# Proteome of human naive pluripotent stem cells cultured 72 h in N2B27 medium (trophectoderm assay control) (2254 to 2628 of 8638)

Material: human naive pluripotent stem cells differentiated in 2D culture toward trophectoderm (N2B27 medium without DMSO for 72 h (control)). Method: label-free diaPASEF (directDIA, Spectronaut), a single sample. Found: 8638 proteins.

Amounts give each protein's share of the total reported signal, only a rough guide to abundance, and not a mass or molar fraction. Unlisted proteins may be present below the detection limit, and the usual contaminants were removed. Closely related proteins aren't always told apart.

2254. PHAX – Phosphorylated adapter RNA export protein  58 ppm
2255. UBA3 – NEDD8-activating enzyme E1 catalytic subunit  58 ppm
2256. HECTD1 – E3 ubiquitin-protein ligase HECTD1  58 ppm
2257. SDC4 – Syndecan-4  58 ppm
2258. KIDINS220 – Kinase D-interacting substrate of 220 kDa  58 ppm
2259. FAF1 – FAS-associated factor 1  58 ppm
2260. MAP2K1 – Dual specificity mitogen-activated protein kinase kinase 1  58 ppm
2261. UBL4A – Ubiquitin-like protein 4A  58 ppm
2262. PPIL4 – Peptidyl-prolyl cis-trans isomerase-like 4  58 ppm
2263. CPOX – Oxygen-dependent coproporphyrinogen-III oxidase, mitochondrial  58 ppm
2264. BABAM2 – BRISC and BRCA1-A complex member 2  58 ppm
2265. NLE1 – Notchless protein homolog 1  58 ppm
2266. EHD4 – EH domain-containing protein 4  58 ppm
2267. ANAPC7 – Anaphase-promoting complex subunit 7  58 ppm
2268. SPAG9 – C-Jun-amino-terminal kinase-interacting protein 4  58 ppm
2269. NUDCD2 – NudC domain-containing protein 2  58 ppm
2270. DRAP1 – Dr1-associated corepressor  58 ppm
2271. LSM2 – U6 snRNA-associated Sm-like protein LSm2  57 ppm
2272. ADAM10 – Disintegrin and metalloproteinase domain-containing protein 10  57 ppm
2273. SPTLC2 – Serine palmitoyltransferase 2  57 ppm
2274. MRPS28 – Small ribosomal subunit protein bS1m  57 ppm
2275. MRPL15 – Large ribosomal subunit protein uL15m  57 ppm
2276. AP3B2 – AP-3 complex subunit beta-2  57 ppm
2277. DIDO1 – Death-inducer obliterator 1  57 ppm
2278. ZNF729 – Zinc finger protein 729  57 ppm
2279. DNAJC11 – DnaJ homolog subfamily C member 11  57 ppm
2280. NUP188 – Nucleoporin NUP188  57 ppm
2281. PCDH1 – Protocadherin-1  57 ppm
2282. WNK1 – Serine/threonine-protein kinase WNK1  57 ppm
2283. ORC2 – Origin recognition complex subunit 2  57 ppm
2284. NR2F6 – Nuclear receptor subfamily 2 group F member 6  57 ppm
2285. SGPL1 – Sphingosine-1-phosphate lyase 1  57 ppm
2286. WDR74 – WD repeat-containing protein 74  57 ppm
2287. TBCC – Tubulin-specific chaperone C  57 ppm
2288. HIBCH – 3-hydroxyisobutyryl-CoA hydrolase, mitochondrial  57 ppm
2289. NOL10 – Nucleolar protein 10  57 ppm
2290. RAB3B – Ras-related protein Rab-3B  57 ppm
2291. CWF19L2 – CWF19-like protein 2  57 ppm
2292. GLDC – Glycine dehydrogenase (decarboxylating), mitochondrial  57 ppm
2293. AIFM2 – Ferroptosis suppressor protein 1  57 ppm
2294. YRDC – Threonylcarbamoyl-AMP synthase  57 ppm
2295. DNMT1 – DNA (cytosine-5)-methyltransferase 1  57 ppm
2296. NOP14 – Nucleolar protein 14  57 ppm
2297. GLB1 – Beta-galactosidase  57 ppm
2298. IFRD2 – Interferon-related developmental regulator 2  57 ppm
2299. NELFB – Negative elongation factor B  57 ppm
2300. ACADM – Medium-chain specific acyl-CoA dehydrogenase, mitochondrial  57 ppm
2301. CLPB – Mitochondrial disaggregase  57 ppm
2302. WASL – Actin nucleation-promoting factor WASL  57 ppm
2303. NHSL3 – NHS-like protein 3  57 ppm
2304. USP9X – Ubiquitin carboxyl-terminal hydrolase 9X  57 ppm
2305. PLCG1 – 1-phosphatidylinositol 4,5-bisphosphate phosphodiesterase gamma-1  57 ppm
2306. HERC5 – E3 ISG15--protein ligase HERC5  56 ppm
2307. LGALS1 – Galectin-1  56 ppm
2308. FCF1 – rRNA-processing protein FCF1 homolog  56 ppm
2309. SMARCAD1 – SWI/SNF-related matrix-associated actin-dependent regulator of chromatin subfamily A containing DEAD/H box 1  56 ppm
2310. ATXN2 – Ataxin-2  56 ppm
2311. TRAPPC3 – Trafficking protein particle complex subunit 3  56 ppm
2312. AAR2 – Protein AAR2 homolog  56 ppm
2313. TFCP2 – Alpha-globin transcription factor CP2  56 ppm
2314. XPO4 – Exportin-4  56 ppm
2315. ZC3H18 – Zinc finger CCCH domain-containing protein 18  56 ppm
2316. NOSIP – Nitric oxide synthase-interacting protein  56 ppm
2317. FRG1 – Protein FRG1  56 ppm
2318. MRPL22 – Large ribosomal subunit protein uL22m  56 ppm
2319. DFFA – DNA fragmentation factor subunit alpha  56 ppm
2320. MIX23 – Protein MIX23  56 ppm
2321. RPS6KA3 – Ribosomal protein S6 kinase alpha-3  56 ppm
2322. USP24 – Ubiquitin carboxyl-terminal hydrolase 24  56 ppm
2323. GIGYF2 – GRB10-interacting GYF protein 2  56 ppm
2324. HDAC5 – Histone deacetylase 5  56 ppm
2325. METTL1 – tRNA (guanine-N(7)-)-methyltransferase  56 ppm
2326. NANP – N-acylneuraminate-9-phosphatase  56 ppm
2327. EIF3K – Eukaryotic translation initiation factor 3 subunit K  56 ppm
2328. RTCA – RNA 3'-terminal phosphate cyclase  56 ppm
2329. RBM5 – RNA-binding protein 5  56 ppm
2330. MTX1 – Metaxin-1  56 ppm
2331. TLE1 – Transducin-like enhancer protein 1  56 ppm
2332. PPP1R12A – Protein phosphatase 1 regulatory subunit 12A  56 ppm
2333. SEC23IP – SEC23-interacting protein  56 ppm
2334. UBE4B – Ubiquitin conjugation factor E4 B  56 ppm
2335. PRRC2B – Protein PRRC2B  56 ppm
2336. IPMK – Inositol polyphosphate multikinase  56 ppm
2337. KNOP1 – Lysine-rich nucleolar protein 1  56 ppm
2338. EML4 – Echinoderm microtubule-associated protein-like 4  56 ppm
2339. ERLIN1 – Erlin-1  56 ppm
2340. CRK – Adapter molecule crk  55 ppm
2341. RBM27 – RNA-binding protein 27  55 ppm
2342. ZCCHC8 – Zinc finger CCHC domain-containing protein 8  55 ppm
2343. CBR1 – Carbonyl reductase [NADPH] 1  55 ppm
2344. MRPS2 – Small ribosomal subunit protein uS2m  55 ppm
2345. SRPK2 – SRSF protein kinase 2  55 ppm
2346. JARID2 – Protein Jumonji  55 ppm
2347. SLC7A3 – Cationic amino acid transporter 3  55 ppm
2348. DDX10 – Probable ATP-dependent RNA helicase DDX10  55 ppm
2349. DHFR – Dihydrofolate reductase  55 ppm
2350. DHX36 – ATP-dependent DNA/RNA helicase DHX36  55 ppm
2351. COPS5 – COP9 signalosome complex subunit 5  55 ppm
2352. ITGA2 – Integrin alpha-2  55 ppm
2353. CSNK2A2 – Casein kinase II subunit alpha'  55 ppm
2354. AP2A2 – AP-2 complex subunit alpha-2  55 ppm
2355. ARID3A – AT-rich interactive domain-containing protein 3A  55 ppm
2356. TMOD3 – Tropomodulin-3  55 ppm
2357. ITSN2 – Intersectin-2  55 ppm
2358. TP53RK – EKC/KEOPS complex subunit TP53RK  55 ppm
2359. AQR – RNA helicase aquarius  55 ppm
2360. OTUB1 – Ubiquitin thioesterase OTUB1  55 ppm
2361. SPOUT1 – 28S rRNA (uridine-N(3))-methyltransferase  55 ppm
2362. LRWD1 – Leucine-rich repeat and WD repeat-containing protein 1  55 ppm
2363. PELO – Protein pelota homolog  55 ppm
2364. ARAP1 – Arf-GAP with Rho-GAP domain, ANK repeat and PH domain-containing protein 1  55 ppm
2365. PLK1 – Serine/threonine-protein kinase PLK1  55 ppm
2366. MRPL58 – Large ribosomal subunit protein mL62  55 ppm
2367. PPWD1 – Peptidylprolyl isomerase domain and WD repeat-containing protein 1  55 ppm
2368. TTC9C – Tetratricopeptide repeat protein 9C  55 ppm
2369. MRE11 – Double-strand break repair protein MRE11  55 ppm
2370. PPIP5K2 – Inositol hexakisphosphate and diphosphoinositol-pentakisphosphate kinase 2  55 ppm
2371. XAB2 – Pre-mRNA-splicing factor SYF1  54 ppm
2372. BRPF1 – Peregrin  54 ppm
2373. IVNS1ABP – Influenza virus NS1A-binding protein  54 ppm
2374. IDH3B – Isocitrate dehydrogenase [NAD] subunit beta, mitochondrial  54 ppm
2375. DHX57 – Putative ATP-dependent RNA helicase DHX57  54 ppm
2376. RRP7A – Ribosomal RNA-processing protein 7 homolog A  54 ppm
2377. GNE – Bifunctional UDP-N-acetylglucosamine 2-epimerase/N-acetylmannosamine kinase  54 ppm
2378. TRMT6 – tRNA (adenine(58)-N(1))-methyltransferase non-catalytic subunit TRM6  54 ppm
2379. PSMG2 – Proteasome assembly chaperone 2  54 ppm
2380. VPS36 – Vacuolar protein-sorting-associated protein 36  54 ppm
2381. LARP7 – La-related protein 7  54 ppm
2382. CHMP2B – Charged multivesicular body protein 2b  54 ppm
2383. USP48 – Ubiquitin carboxyl-terminal hydrolase 48  54 ppm
2384. GUK1 – Guanylate kinase  54 ppm
2385. EPM2A – Laforin, isoform 9  54 ppm
2386. SPINT2 – Kunitz-type protease inhibitor 2  54 ppm
2387. HINT1 – Adenosine 5'-monophosphoramidase HINT1  54 ppm
2388. MRPL43 – Large ribosomal subunit protein mL43  54 ppm
2389. SRPK1 – SRSF protein kinase 1  54 ppm
2390. AARSD1 – Alanyl-tRNA editing protein Aarsd1  54 ppm
2391. ATRAID – All-trans retinoic acid-induced differentiation factor  54 ppm
2392. ZNF106 – Zinc finger protein 106  54 ppm
2393. YARS2 – Tyrosine--tRNA ligase, mitochondrial  54 ppm
2394. FAHD1 – Oxaloacetate tautomerase FAHD1, mitochondrial  54 ppm
2395. RAP2A – Ras-related protein Rap-2a  54 ppm
2396. TRIP6 – Thyroid receptor-interacting protein 6  54 ppm
2397. RSRC2 – Arginine/serine-rich coiled-coil protein 2  54 ppm
2398. NCSTN – Nicastrin  54 ppm
2399. MRPS31 – Small ribosomal subunit protein mS31  54 ppm
2400. GNL1 – Guanine nucleotide-binding protein-like 1  54 ppm
2401. IMUP – Immortalization up-regulated protein  54 ppm
2402. GLYR1 – Cytokine-like nuclear factor N-PAC  54 ppm
2403. SSU72 – RNA polymerase II subunit A C-terminal domain phosphatase SSU72  54 ppm
2404. ZPR1 – Zinc finger protein ZPR1  54 ppm
2405. CAB39 – Calcium-binding protein 39  54 ppm
2406. LSM14B – Protein LSM14 homolog B  54 ppm
2407. BUD23 – 18S rRNA (guanine-N(7))-methyltransferase  54 ppm
2408. KLC2 – Kinesin light chain 2  53 ppm
2409. AP3B1 – AP-3 complex subunit beta-1  53 ppm
2410. UFL1 – E3 UFM1-protein ligase 1  53 ppm
2411. VAMP3 – Vesicle-associated membrane protein 3  53 ppm
2412. NUDT2 – Bis(5'-nucleosyl)-tetraphosphatase [asymmetrical]  53 ppm
2413. GTF2A2 – Transcription initiation factor IIA subunit 2  53 ppm
2414. ETFDH – Electron transfer flavoprotein-ubiquinone oxidoreductase, mitochondrial  53 ppm
2415. ANKZF1 – tRNA endonuclease ANKZF1  53 ppm
2416. RPL39/RPL39P5 – Large ribosomal subunit protein eL39  53 ppm
2417. LPCAT1 – Lysophosphatidylcholine acyltransferase 1  53 ppm
2418. TOMM34 – Mitochondrial import receptor subunit TOM34  53 ppm
2419. WDR33 – pre-mRNA 3' end processing protein WDR33  53 ppm
2420. MPZL1 – Myelin protein zero-like protein 1  53 ppm
2421. SKIC8 – Superkiller complex protein 8  53 ppm
2422. ELP1 – Elongator complex protein 1  53 ppm
2423. CNOT3 – CCR4-NOT transcription complex subunit 3  53 ppm
2424. LIG1 – DNA ligase 1  53 ppm
2425. PRKAR2B – cAMP-dependent protein kinase type II-beta regulatory subunit  53 ppm
2426. CNN1 – Calponin-1  53 ppm
2427. AURKA – Aurora kinase A  53 ppm
2428. ATF7IP – Activating transcription factor 7-interacting protein 1  53 ppm
2429. EPHX1 – Epoxide hydrolase 1  53 ppm
2430. NOL9 – Polynucleotide 5'-hydroxyl-kinase NOL9  53 ppm
2431. HLA-A – HLA class I histocompatibility antigen, A alpha chain  52 ppm
2432. THOC6 – THO complex subunit 6  52 ppm
2433. CCNK – Cyclin-K  52 ppm
2434. TIMM17A – Mitochondrial import inner membrane translocase subunit Tim17-A  52 ppm
2435. MTCH1 – Mitochondrial carrier homolog 1  52 ppm
2436. CISD1 – CDGSH iron-sulfur domain-containing protein 1  52 ppm
2437. MDK – Midkine  52 ppm
2438. NUP210 – Nuclear pore membrane glycoprotein 210  52 ppm
2439. TBL1X – F-box-like/WD repeat-containing protein TBL1X  52 ppm
2440. KDM4A – Lysine-specific demethylase 4A  52 ppm
2441. GSPT2 – Eukaryotic peptide chain release factor GTP-binding subunit ERF3B  52 ppm
2442. MDC1 – Mediator of DNA damage checkpoint protein 1  52 ppm
2443. PARN – Poly(A)-specific ribonuclease PARN  52 ppm
2444. DDRGK1 – DDRGK domain-containing protein 1  52 ppm
2445. REXO2 – Oligoribonuclease, mitochondrial  52 ppm
2446. NFRKB – Nuclear factor related to kappa-B-binding protein  52 ppm
2447. SORBS1 – Sorbin and SH3 domain-containing protein 1  52 ppm
2448. RBMXL1 – RNA binding motif protein, X-linked-like-1  52 ppm
2449. NDUFC2 – NADH dehydrogenase [ubiquinone] 1 subunit C2  52 ppm
2450. COA7 – Cytochrome c oxidase assembly factor 7  52 ppm
2451. MRPL9 – Large ribosomal subunit protein bL9m  52 ppm
2452. WAPL – Wings apart-like protein homolog  52 ppm
2453. SNAP23 – Synaptosomal-associated protein 23  52 ppm
2454. URB2 – Unhealthy ribosome biogenesis protein 2 homolog  52 ppm
2455. CXXC1 – CXXC-type zinc finger protein 1  52 ppm
2456. HMBS – Porphobilinogen deaminase  52 ppm
2457. DBT – Lipoamide acyltransferase component of branched-chain alpha-keto acid dehydrogenase complex, mitochondrial  52 ppm
2458. GORASP2 – Golgi reassembly-stacking protein 2  52 ppm
2459. CFAP20 – Cilia- and flagella-associated protein 20  52 ppm
2460. ZNF217 – Zinc finger protein 217  52 ppm
2461. CHD2 – Chromodomain-helicase-DNA-binding protein 2  52 ppm
2462. ETHE1 – Persulfide dioxygenase ETHE1, mitochondrial  52 ppm
2463. IQGAP2 – Ras GTPase-activating-like protein IQGAP2  52 ppm
2464. DPP9 – Dipeptidyl peptidase 9  51 ppm
2465. B4GALT5 – Beta-1,4-galactosyltransferase 5  51 ppm
2466. ALPG – Alkaline phosphatase, germ cell type  51 ppm
2467. RBM28 – RNA-binding protein 28  51 ppm
2468. PAWR – PRKC apoptosis WT1 regulator protein  51 ppm
2469. PCYT1A – Choline-phosphate cytidylyltransferase A  51 ppm
2470. SLC44A2 – Choline transporter-like protein 2  51 ppm
2471. ILK – Scaffold protein ILK  51 ppm
2472. RAD23A – UV excision repair protein RAD23 homolog A  51 ppm
2473. EHD3 – EH domain-containing protein 3  51 ppm
2474. GGH – Gamma-glutamyl hydrolase  51 ppm
2475. HGS – Hepatocyte growth factor-regulated tyrosine kinase substrate  51 ppm
2476. UFC1 – Ubiquitin-fold modifier-conjugating enzyme 1  51 ppm
2477. LPIN1 – Phosphatidate phosphatase LPIN1  51 ppm
2478. NDUFB3 – NADH dehydrogenase [ubiquinone] 1 beta subcomplex subunit 3  51 ppm
2479. FKBP11 – Peptidyl-prolyl cis-trans isomerase FKBP11  51 ppm
2480. PAM16 – Mitochondrial import inner membrane translocase subunit TIM16  51 ppm
2481. FLVCR1 – Choline/ethanolamine transporter FLVCR1  51 ppm
2482. PKN2 – Serine/threonine-protein kinase N2  51 ppm
2483. SLC30A1 – Proton-coupled zinc antiporter SLC30A1  51 ppm
2484. YME1L1 – ATP-dependent zinc metalloprotease YME1L1  51 ppm
2485. PRPF38A – Pre-mRNA-splicing factor 38A  51 ppm
2486. THOC1 – THO complex subunit 1  51 ppm
2487. ADD3 – Gamma-adducin  51 ppm
2488. UAP1 – UDP-N-acetylhexosamine pyrophosphorylase  51 ppm
2489. STXBP2 – Syntaxin-binding protein 2  51 ppm
2490. BRAT1 – Integrator complex assembly factor BRAT1  51 ppm
2491. GPATCH4 – G patch domain-containing protein 4  51 ppm
2492. PRXL2A – Peroxiredoxin-like 2A  51 ppm
2493. PLIN2 – Perilipin-2  51 ppm
2494. MRPL1 – Large ribosomal subunit protein uL1m  51 ppm
2495. MRPL47 – Large ribosomal subunit protein uL29m  51 ppm
2496. HPGD – 15-hydroxyprostaglandin dehydrogenase [NAD(+)]  50 ppm
2497. SEC24B – Protein transport protein Sec24B  50 ppm
2498. FLYWCH2 – FLYWCH family member 2  50 ppm
2499. RAB13 – Ras-related protein Rab-13  50 ppm
2500. FIS1 – Mitochondrial fission 1 protein  50 ppm
2501. PPCS – Phosphopantothenate--cysteine ligase  50 ppm
2502. PPM1B – Protein phosphatase 1B  50 ppm
2503. PPP4R2 – Serine/threonine-protein phosphatase 4 regulatory subunit 2  50 ppm
2504. PIP4K2C – Phosphatidylinositol 5-phosphate 4-kinase type-2 gamma  50 ppm
2505. PBK – Lymphokine-activated killer T-cell-originated protein kinase  50 ppm
2506. FN3K – Fructosamine-3-kinase  50 ppm
2507. IRAK3 – Interleukin-1 receptor-associated kinase 3  50 ppm
2508. GIPC1 – PDZ domain-containing protein GIPC1  50 ppm
2509. SMN1 – Survival motor neuron protein  50 ppm
2510. REPS1 – RalBP1-associated Eps domain-containing protein 1  50 ppm
2511. UQCRQ – Cytochrome b-c1 complex subunit 8  50 ppm
2512. CDK2AP1 – Cyclin-dependent kinase 2-associated protein 1  50 ppm
2513. MTOR – Serine/threonine-protein kinase mTOR  50 ppm
2514. LAMTOR3 – Ragulator complex protein LAMTOR3  50 ppm
2515. TXNRD2 – Thioredoxin reductase 2, mitochondrial  50 ppm
2516. USP8 – Ubiquitin carboxyl-terminal hydrolase 8  50 ppm
2517. TOR1AIP2 – Torsin-1A-interacting protein 2  50 ppm
2518. PIK3R4 – Phosphoinositide 3-kinase regulatory subunit 4  50 ppm
2519. MAP2K2 – Dual specificity mitogen-activated protein kinase kinase 2  50 ppm
2520. GRAMD1C – Protein Aster-C  50 ppm
2521. DTYMK – Thymidylate kinase  50 ppm
2522. FLOT1 – Flotillin-1  50 ppm
2523. MCM10 – Protein MCM10 homolog  50 ppm
2524. CSTF2T – Cleavage stimulation factor subunit 2 tau variant  50 ppm
2525. ITGAV – Integrin alpha-V  50 ppm
2526. FNBP4 – Formin-binding protein 4  50 ppm
2527. NAGA – Alpha-N-acetylgalactosaminidase  50 ppm
2528. NDUFB9 – NADH dehydrogenase [ubiquinone] 1 beta subcomplex subunit 9  50 ppm
2529. CORO7 – Coronin-7  50 ppm
2530. DBR1 – Lariat debranching enzyme  50 ppm
2531. HMGN1 – Non-histone chromosomal protein HMG-14  49 ppm
2532. PIAS4 – E3 SUMO-protein ligase PIAS4  49 ppm
2533. GPN1 – GPN-loop GTPase 1  49 ppm
2534. ATP2B4 – Plasma membrane calcium-transporting ATPase 4  49 ppm
2535. ZNF706 – Zinc finger protein 706  49 ppm
2536. ATL2 – Atlastin-2  49 ppm
2537. OTUD4 – OTU domain-containing protein 4  49 ppm
2538. COBL – Protein cordon-bleu  49 ppm
2539. AKAP17A – A-kinase anchor protein 17A  49 ppm
2540. GATD3 – Glutamine amidotransferase-like class 1 domain-containing protein 3, mitochondrial  49 ppm
2541. CSNK1E – Casein kinase I isoform epsilon  49 ppm
2542. IRF2BP2 – Interferon regulatory factor 2-binding protein 2  49 ppm
2543. OGFOD1 – Prolyl 3-hydroxylase OGFOD1  49 ppm
2544. USP34 – Ubiquitin carboxyl-terminal hydrolase 34  49 ppm
2545. CYB5R2 – NADH-cytochrome b5 reductase 2  49 ppm
2546. TRMT1L – tRNA (guanine(27)-N(2))-dimethyltransferase  49 ppm
2547. FAM50A – Protein FAM50A  49 ppm
2548. EEA1 – Early endosome antigen 1  49 ppm
2549. TRIML2 – Probable E3 ubiquitin-protein ligase TRIML2  49 ppm
2550. TAMM41 – Phosphatidate cytidylyltransferase, mitochondrial  49 ppm
2551. LEMD2 – LEM domain-containing protein 2  49 ppm
2552. NDUFA10 – NADH dehydrogenase [ubiquinone] 1 alpha subcomplex subunit 10, mitochondrial  49 ppm
2553. DCUN1D1 – DCN1-like protein 1  49 ppm
2554. RIC8A – Chaperone Ric-8A  49 ppm
2555. UBE2D1 – Ubiquitin-conjugating enzyme E2 D1  49 ppm
2556. C11orf68 – UPF0696 protein C11orf68  49 ppm
2557. ESF1 – ESF1 homolog  49 ppm
2558. ZNF813 – Zinc finger protein 813  49 ppm
2559. TGS1 – Trimethylguanosine synthase  49 ppm
2560. MRPS15 – Small ribosomal subunit protein uS15m  49 ppm
2561. PRP4K – Serine/threonine-protein kinase PRP4 homolog  49 ppm
2562. QNG1 – Queuosine 5'-phosphate N-glycosylase/hydrolase  49 ppm
2563. NECTIN2 – Nectin-2  49 ppm
2564. VPS51 – Vacuolar protein sorting-associated protein 51 homolog  49 ppm
2565. RMDN1 – Regulator of microtubule dynamics protein 1  49 ppm
2566. MIPEP – Mitochondrial intermediate peptidase  49 ppm
2567. PPP2R5C – Serine/threonine-protein phosphatase 2A 56 kDa regulatory subunit gamma isoform  49 ppm
2568. NRM – Nurim  49 ppm
2569. LAMB3 – Laminin subunit beta-3  49 ppm
2570. RGS10 – Regulator of G-protein signaling 10  49 ppm
2571. INTS11 – Integrator complex subunit 11  49 ppm
2572. GTF2E2 – Transcription initiation factor IIE subunit beta  48 ppm
2573. ORC5 – Origin recognition complex subunit 5  48 ppm
2574. SPIN1 – Spindlin-1  48 ppm
2575. TKFC – Triokinase/FMN cyclase  48 ppm
2576. PTGES2 – Prostaglandin E synthase 2  48 ppm
2577. EMC7 – Endoplasmic reticulum membrane protein complex subunit 7  48 ppm
2578. CLPTM1 – Putative lipid scramblase CLPTM1  48 ppm
2579. RNF40 – E3 ubiquitin-protein ligase BRE1B  48 ppm
2580. TSNAX – Translin-associated protein X  48 ppm
2581. UBA5 – Ubiquitin-like modifier-activating enzyme 5  48 ppm
2582. PRKRA – Interferon-inducible double-stranded RNA-dependent protein kinase activator A  48 ppm
2583. BIN1 – Myc box-dependent-interacting protein 1  48 ppm
2584. MRPS5 – Small ribosomal subunit protein uS5m  48 ppm
2585. PPT1 – Palmitoyl-protein thioesterase 1  48 ppm
2586. THUMPD3 – tRNA (guanine(6)-N(2))-methyltransferase THUMP3  48 ppm
2587. MRPL53 – Large ribosomal subunit protein mL53  48 ppm
2588. CASP8 – Caspase-8  48 ppm
2589. CSNK2A1 – Casein kinase II subunit alpha  48 ppm
2590. AATF – Protein AATF  48 ppm
2591. DCPS – m7GpppX diphosphatase  48 ppm
2592. PALS2 – Protein PALS2  48 ppm
2593. USP11 – Ubiquitin carboxyl-terminal hydrolase 11  48 ppm
2594. SOD2 – Superoxide dismutase [Mn], mitochondrial  48 ppm
2595. GAK – Cyclin-G-associated kinase  48 ppm
2596. APPL1 – DCC-interacting protein 13-alpha  48 ppm
2597. MRPS11 – Small ribosomal subunit protein uS11m  48 ppm
2598. PRMT3 – Protein arginine N-methyltransferase 3  48 ppm
2599. TMEM160 – Transmembrane protein 160  48 ppm
2600. RPS6KA1 – Ribosomal protein S6 kinase alpha-1  48 ppm
2601. POLR2C – DNA-directed RNA polymerase II subunit RPB3  48 ppm
2602. STAT1 – Signal transducer and activator of transcription 1-alpha/beta  48 ppm
2603. USP32 – Ubiquitin carboxyl-terminal hydrolase 32  48 ppm
2604. YLPM1 – YLP motif-containing protein 1  48 ppm
2605. NDUFA11 – NADH dehydrogenase [ubiquinone] 1 alpha subcomplex subunit 11  48 ppm
2606. SLC6A6 – Sodium- and chloride-dependent taurine transporter  48 ppm
2607. MRPS9 – Small ribosomal subunit protein uS9m  47 ppm
2608. CEP44 – Centrosomal protein of 44 kDa  47 ppm
2609. MED20 – Mediator of RNA polymerase II transcription subunit 20  47 ppm
2610. DEGS1 – Sphingolipid delta(4)-desaturase DES1  47 ppm
2611. DHX16 – Pre-mRNA-splicing factor ATP-dependent RNA helicase DHX16  47 ppm
2612. EPB41L5 – Band 4.1-like protein 5  47 ppm
2613. GOLGB1 – Golgin subfamily B member 1  47 ppm
2614. PNISR – Arginine/serine-rich protein PNISR  47 ppm
2615. ITSN1 – Intersectin-1  47 ppm
2616. EPS8L2 – Epidermal growth factor receptor kinase substrate 8-like protein 2  47 ppm
2617. RUFY1 – RUN and FYVE domain-containing protein 1  47 ppm
2618. KIF3A – Kinesin-like protein KIF3A  47 ppm
2619. SMAD2 – Mothers against decapentaplegic homolog 2  47 ppm
2620. ACBD5 – Acyl-CoA-binding domain-containing protein 5  47 ppm
2621. NUP58 – Nucleoporin p58/p45  47 ppm
2622. PARD6B – Partitioning defective 6 homolog beta  47 ppm
2623. POGZ – Pogo transposable element with ZNF domain  47 ppm
2624. GNL3L – Guanine nucleotide-binding protein-like 3-like protein  47 ppm
2625. SOD1 – Superoxide dismutase [Cu-Zn]  47 ppm
2626. FGF2 – Fibroblast growth factor 2  47 ppm
2627. ARL6IP4 – ADP-ribosylation factor-like protein 6-interacting protein 4  47 ppm
2628. ACAA1 – 3-ketoacyl-CoA thiolase, peroxisomal  47 ppm